# mcpN (Methyl-accepting chemotaxis protein McpN), Pseudomonas aeruginosa [Q9I055]

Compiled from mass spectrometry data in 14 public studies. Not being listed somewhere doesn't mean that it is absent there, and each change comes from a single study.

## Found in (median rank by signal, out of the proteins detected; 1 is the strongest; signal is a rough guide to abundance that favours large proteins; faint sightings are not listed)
- cultured cells (Pseudomonas aeruginosa with Pseudomonas phage WCHPA-P1)	#500 of 3400 (1 study)
- cultured cells (Pseudomonas aeruginosa with Pseudomonas phage phiKZ)	#560 of 3300 (1 study)
- cultured cells	#730 of 2800 (12 studies, middle half 510 to 970)

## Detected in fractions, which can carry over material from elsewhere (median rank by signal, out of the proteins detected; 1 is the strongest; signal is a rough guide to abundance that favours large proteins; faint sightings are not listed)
- cultured cells, membranes	#300 of 3600 (1 study)

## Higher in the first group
- hydrogen peroxide (2 h) vs untreated 2 h control — Pseudomonas aeruginosa clinical isolate LESB58 grown in cation-adjusted Mueller-Hinton broth — 1.7x (n=4)
- carbenicillin (4 h) vs untreated 4 h control — Pseudomonas aeruginosa clinical isolate LESB58 grown in cation-adjusted Mueller-Hinton broth — 2.8x (n=4)

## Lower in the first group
- oxaborole-resistant mutant 10 vs wild type — Pseudomonas aeruginosa cultured in LB medium to early stationary phase — 1.5x (n=4)
- oxaborole-resistant mutant 11 vs wild type — Pseudomonas aeruginosa cultured in LB medium to early stationary phase — 1.9x (n=4)
- 10 µM D3 vs DMSO — Pseudomonas aeruginosa PAO1 cells — 2.1x (n=4)